## PF3D7_0209800, ATP-dependent RNA helicase UAP56, Plasmodium falciparum

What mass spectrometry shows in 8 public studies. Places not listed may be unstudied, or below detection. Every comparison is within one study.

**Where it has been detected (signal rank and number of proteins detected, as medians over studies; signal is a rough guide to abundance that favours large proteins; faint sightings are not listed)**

* cultured cells (Plasmodium falciparum with Homo sapiens) [rank 75 of 2500 (1 study)]
* asexual blood stage (Plasmodium falciparum with Homo sapiens) [rank 150 of 5900 (1 study)]
* cultured cells [rank 190 of 3500 (3 studies, 38 to 200)]
* gametocytes [rank 240 of 4300 (1 study)]
* stage V gametocytes [rank 350 of 2300 (1 study)]

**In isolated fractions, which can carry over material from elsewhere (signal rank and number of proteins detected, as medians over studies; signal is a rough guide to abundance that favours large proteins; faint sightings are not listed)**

* gametocytes, 25-35% sucrose fraction [rank 350 of 1600 (1 study)]
* gametocytes, 35-45% sucrose fraction [rank 470 of 1700 (1 study)]

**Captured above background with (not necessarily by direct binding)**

* probe pull-downs from saponin-freed Plasmodium falciparum 3D7 blood-stage parasites | probe 1590 pull-down vs DMSO control | 3.7× (n=3)